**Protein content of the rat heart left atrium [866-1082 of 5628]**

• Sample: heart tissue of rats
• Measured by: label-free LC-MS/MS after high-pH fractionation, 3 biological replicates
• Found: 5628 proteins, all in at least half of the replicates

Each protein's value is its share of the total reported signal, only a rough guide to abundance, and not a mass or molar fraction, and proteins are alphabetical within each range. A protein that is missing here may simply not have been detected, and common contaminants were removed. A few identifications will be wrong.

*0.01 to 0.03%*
gene name,name
Aak1,AP2 associated kinase 1
Aars1,"Alanine--tRNA ligase, cytoplasmic"
Acsf3,acyl-CoA synthetase family member 3
Actr2,ARP2 actin-related protein 2 homolog (yeast)
Add3,Gamma-adducin
Agk,acylglycerol kinase
Agt,"angiotensinogen (serpin peptidase inhibitor, clade A, member 8)"
Ahsa1,"AHA1, activator of heat shock 90kDa protein ATPase homolog 1 (yeast)"
Aimp1,aminoacyl tRNA synthetase complex-interacting multifunctional protein 1
Ak4,adenylate kinase 4
Akap2,A kinase (PRKA) anchor protein 2
Ambp,alpha-1-microglobulin/bikunin precursor
Anp32b,Acidic leucine-rich nuclear phosphoprotein 32 family member B
Ap2a1,"adaptor-related protein complex 2, alpha 1 subunit"
Apeh,acylaminoacyl-peptide hydrolase
Apoo,apolipoprotein O
Arfgef1,ADP-ribosylation factor guanine nucleotide-exchange factor 1(brefeldin A-inhibited)
Arpc4,"actin related protein 2/3 complex, subunit 4"
Asah1,N-acylsphingosine amidohydrolase (acid ceramidase) 1
Atp5if1,"ATPase inhibitor, mitochondrial"
Atp6v1b2,"V-type proton ATPase subunit B, brain isoform"
Blvra,biliverdin reductase A
Bphl,biphenyl hydrolase-like (serine hydrolase)
Bpnt1,"3(2), 5-bisphosphate nucleotidase 1"
C4a,complement component 4A (Rodgers blood group)
Capg,"capping protein (actin filament), gelsolin-like"
Cast,calpastatin
Ckap5,cytoskeleton associated protein 5
Cmbl,Carboxymethylenebutenolidase homolog
Comt,Catechol O-methyltransferase
Cops2,COP9 signalosome subunit 2
Coq3,"Ubiquinone biosynthesis O-methyltransferase, mitochondrial"
Coq5,"2-methoxy-6-polyprenyl-1,4-benzoquinol methylase, mitochondrial"
Cox7b,cytochrome c oxidase subunit VIIb
Cpe,carboxypeptidase E
Crip1,Cysteine-rich protein 1
Crk,Adapter molecule crk
Csde1,"cold shock domain containing E1, RNA binding"
Ctbp1,C-terminal binding protein 1
Ctnnd1,"catenin (cadherin associated protein), delta 1"
Cul4a,cullin 4A
Ddah2,dimethylarginine dimethylaminohydrolase 2
Ddost,dolichyl-diphosphooligosaccharide-protein glycosyltransferase
Dhrs4,Dehydrogenase/reductase SDR family member 4
Dnajc8,DnaJ homolog subfamily C member 8
Dusp3,dual specificity phosphatase 3
Dynll1,"Dynein light chain 1, cytoplasmic"
Echdc2,enoyl CoA hydratase domain containing 2
Eif2s1,Eukaryotic translation initiation factor 2 subunit 1
Eif3b,Eukaryotic translation initiation factor 3 subunit B
Eif3h,eukaryotic translation initiation factor 3 subunit H-like
Eif3j,"eukaryotic translation initiation factor 3, subunit J"
Eif4a1,eukaryotic translation initiation factor 4A1
Eml2,echinoderm microtubule associated protein like 2
ENSRNOG00000027694,ribosomal protein S7-like
ENSRNOG00000034285,Uncharacterized protein
ENSRNOG00000046269,nuclear migration protein nudC-like
ENSRNOG00000049677,Uncharacterized protein
Epb41,erythrocyte membrane protein band 4.1
Esyt1,extended synaptotagmin-like protein 1
F13a1,"coagulation factor XIII, A1 polypeptide"
Fbln5,fibulin 5
Fech,ferrochelatase
Fermt3,fermitin family member 3
Fis1,Mitochondrial fission 1 protein
Fn1,fibronectin 1
Fyco1,FYVE and coiled-coil domain containing 1
Gars,glycyl-tRNA synthetase
Gart,phosphoribosylglycinamide formyltransferase
Gbp1,"guanylate binding protein 1, interferon-inducible"
Gcn1l1,GCN1 general control of amino-acid synthesis 1-like 1 (yeast)
Glg1,golgi glycoprotein 1
Glod4,glyoxalase domain containing 4
Gmpr,guanosine monophosphate reductase
Golgb1,golgin B1
Gpc4,glypican 4
Gspt1,G1 to S phase transition 1
Gstt2,"glutathione S-transferase, theta 2"
Hnrnpa0,heterogeneous nuclear ribonucleoprotein A0
Hnrnpr,heterogeneous nuclear ribonucleoprotein R
Hp1bp3,"heterochromatin protein 1, binding protein 3"
Hspb3,heat shock protein B3
Hspb7,heat shock protein B7
Huwe1,"HECT, UBA and WWE domain containing 1"
Iars2,"isoleucyl-tRNA synthetase 2, mitochondrial"
Ide,insulin degrading enzyme
Idh1,"isocitrate dehydrogenase 1 (NADP+), soluble"
Ighg3,Immunoglobulin heavy constant gamma 3
Ighm,Uncharacterized protein
Impa1,Inositol (myo)-1(or 4)-monophosphatase 1
Impdh2,IMP (inosine 5-monophosphate) dehydrogenase 2
Isoc1,isochorismatase domain containing 1
Jph2,Junctophilin-2
Kng1,kininogen 1-like 1
Krt8,"Keratin, type II cytoskeletal 8"
Lims1,LIM and senescent cell antigen-like domains 1
Lnpep,Leucyl-cystinyl aminopeptidase
LOC297568,alpha-1-inhibitor III
LOC689899,similar to 60S ribosomal protein L23a
Lpl,lipoprotein lipase
Lpp,LIM domain containing preferred translocation partner in lipoma
Lrp1,Prolow-density lipoprotein receptor-related protein 1
Lrrc59,Leucine-rich repeat-containing protein 59
Map1b,Microtubule-associated protein 1B
Mapt,microtubule-associated protein tau
Mavs,mitochondrial antiviral signaling protein
Mcee,methylmalonyl CoA epimerase
Mfn1,mitofusin 1
Mlip,Protein Mlip
Mlycd,"Malonyl-CoA decarboxylase, mitochondrial"
Mrpl12,mitochondrial ribosomal protein L12
Myh9l1,myosin-9-like
Mylk,myosin light chain kinase
Myo18a,myosin XVIIIa
Mypn,myopalladin
Nampt,Nicotinamide phosphoribosyltransferase
Nans,N-acetylneuraminic acid synthase
Ndufb11,"NADH dehydrogenase (ubiquinone) 1 beta subcomplex, 11"
Ndufb5,"NADH dehydrogenase (ubiquinone) 1 beta subcomplex, 5"
Ndufb8,NADH dehydrogenase (ubiquinone) 1 beta subcomplex 8
Nebl,LIM zinc-binding domain-containing Nebulette-like
Nono,Non-POU domain-containing octamer-binding protein
Npm1,"nucleophosmin (nucleolar phosphoprotein B23, numatrin)"
Nucb2,nucleobindin 2
Nutf2,nuclear transport factor 2
Ociad1,OCIA domain containing 1
Oplah,5-oxoprolinase (ATP-hydrolysing)
Orm1,orosomucoid 1
Osbp,oxysterol binding protein
Otub1,"OTU deubiquitinase, ubiquitin aldehyde binding 1"
Oxsm,"3-oxoacyl-ACP synthase, mitochondrial"
Oxsr1,oxidative-stress responsive 1
Pacsin2,protein kinase C and casein kinase substrate in neurons 2
Pak2,Serine/threonine-protein kinase PAK 2
Palld,"palladin, cytoskeletal associated protein"
Pdcd5,programmed cell death 5
Pdp1,pyruvate dehyrogenase phosphatase catalytic subunit 1
Perm1,"PPARGC1 and ESRR induced regulator, muscle 1"
Pfas,phosphoribosylformylglycinamidine synthase
Pgls,6-phosphogluconolactonase
Pgm2,phosphoglucomutase 2
Pgp,phosphoglycolate phosphatase
Pitpna,Phosphatidylinositol transfer protein alpha isoform
Plaa,Phospholipase A-2-activating protein
Pnpt1,polyribonucleotide nucleotidyltransferase 1
Podn,sterol carrier protein 2
Pon1,paraoxonase 1
Ppm1a,"protein phosphatase, Mg2+/Mn2+ dependent, 1A"
Ppp1r3a,"protein phosphatase 1, regulatory subunit 3A"
Ppp2r2a,Serine/threonine-protein phosphatase 2A 55 kDa regulatory subunit B alpha isoform
Prkcsh,protein kinase C substrate 80K-H
Psmb2,Proteasome subunit beta type-2
Psmb3,"proteasome (prosome, macropain) subunit, beta type 3"
Psmb4,"proteasome (prosome, macropain) subunit, beta type 4"
Psmb6,Proteasome subunit beta type-6
Psmd5,"proteasome (prosome, macropain) 26S subunit, non-ATPase, 5"
Psmd7,"proteasome (prosome, macropain) 26S subunit, non-ATPase, 7"
Psmd8,"proteasome (prosome, macropain) 26S subunit, non-ATPase, 8"
Psme2,Proteasome activator complex subunit 2
Ptges3,prostaglandin E synthase 3 (cytosolic)
Rab5b,"RAB5B, member RAS oncogene family"
Rad23b,UV excision repair protein RAD23 homolog B
Ranbp2,E3 SUMO-protein ligase RanBP2-like
Rap2c,"RAP2C, member of RAS oncogene family"
Rpl13,Large ribosomal subunit protein eL13
Rpl13a,ribosomal protein L13A
Rpl19,Large ribosomal subunit protein eL19
Rpl23,ribosomal protein L23
Rps10,Small ribosomal subunit protein eS10
Rps18,Small ribosomal subunit protein uS13
Rps28,Small ribosomal subunit protein eS28
Rsu1,Ras suppressor protein 1
Rtn2,Reticulon-2
Rtn4ip1,reticulon 4 interacting protein 1
Sacm1l,SAC1 suppressor of actin mutations 1-like (yeast)
Sccpdh,Saccharopine dehydrogenase-like oxidoreductase
Serpinf1,"serpin peptidase inhibitor, clade F (alpha-2 antiplasmin, pigment epithelium derived factor), member 1"
Serpinh1,"serpin peptidase inhibitor, clade H (heat shock protein 47), member 1, (collagen binding protein 1)"
Sh3glb1,Endophilin-B1
Smurf1,SMAD specific E3 ubiquitin protein ligase 1
Snrnp200,U5 small nuclear ribonucleoprotein 200 kDa helicase
Snrpd3,small nuclear ribonucleoprotein D3
Snx2,sorting nexin 2
Sord,sorbitol dehydrogenase
Sri,sorcin
Stat1,signal transducer and activator of transcription 1
Stmn1,stathmin 1
Strap,Serine-threonine kinase receptor-associated protein
Syne1,"spectrin repeat containing, nuclear envelope 1"
Synpo2,synaptopodin 2
Tgfbi,"transforming growth factor, beta induced"
Tgm2,Protein-glutamine gamma-glutamyltransferase 2
Thop1,Thimet oligopeptidase
Timm50,similar to translocase of inner mitochondrial membrane 50 homolog
Timm8a1,translocase of inner mitochondrial membrane 8 homolog A1 (yeast)
Timm9,Mitochondrial import inner membrane translocase subunit Tim9
Tmpo,"Lamina-associated polypeptide 2, isoform beta"
Tmsb4x,"thymosin, beta 4, X chromosome"
Tomm34,translocase of outer mitochondrial membrane 34
Tomm70,Mitochondrial import receptor subunit TOM70
Tpr,"translocated promoter region, nuclear basket protein"
Trim28,Transcription intermediary factor 1-beta
Ttr,transthyretin
Tubb2a,"tubulin, beta 2A class IIa"
Txn2,"Thioredoxin, mitochondrial"
Txndc5,thioredoxin domain containing 5 (endoplasmic reticulum)
Ube2v1,ubiquitin-conjugating enzyme E2 variant 1
Ufm1,ubiquitin-fold modifier 1
Upf1,UPF1 regulator of nonsense transcripts homolog (yeast)
Usp14,ubiquitin specific peptidase 14 (tRNA-guanine transglycosylase)
Usp24,ubiquitin specific peptidase 24
Usp9x,"ubiquitin specific peptidase 9, X-linked"
Vamp3,vesicle-associated membrane protein 3
Vps13c,vacuolar protein sorting 13C (yeast)
Vps26a,vacuolar protein sorting 26 homolog A (S. pombe)
Vps29,vacuolar protein sorting 29 homolog (S. cerevisiae)
Xpo1,exportin 1